DAZAP1 DAZ associated protein 1, Bos taurus [A0A3Q1M8V6]

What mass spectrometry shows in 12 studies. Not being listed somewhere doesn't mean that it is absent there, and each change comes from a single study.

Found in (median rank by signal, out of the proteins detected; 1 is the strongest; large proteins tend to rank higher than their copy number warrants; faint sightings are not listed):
granulosa cells; rank 1300 of 4100 (1 study)
myoblasts; rank 1400 of 4800 (1 study)
endometrial epithelial cells; rank 920 of 1700 (1 study)
sperm; rank 1100 of 1700 (3 studies, 980 to 1300)
blastocyst; rank 1200 of 2000 (1 study)
corpus luteum; rank 1100 of 1700 (1 study)
submandibular gland; rank 1600 of 3100 (1 study)
MDBK cells (Bos taurus with Caprine alphaherpesvirus 1); rank 1700 of 3100 (1 study)
MDBK cells; rank 1700 of 3100 (1 study)
anterior pituitary; rank 2100 of 3800 (1 study)

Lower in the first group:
conventional differentiation medium vs undifferentiated myoblasts in myoblast medium [primary bovine myoblast lines derived from skeletal muscle and expanded in culture]: 1.5x (n=2)

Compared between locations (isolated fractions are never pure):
endometrium vs oviduct [Bos taurus decellularized extracellular matrix]: 1.7x higher (n=10)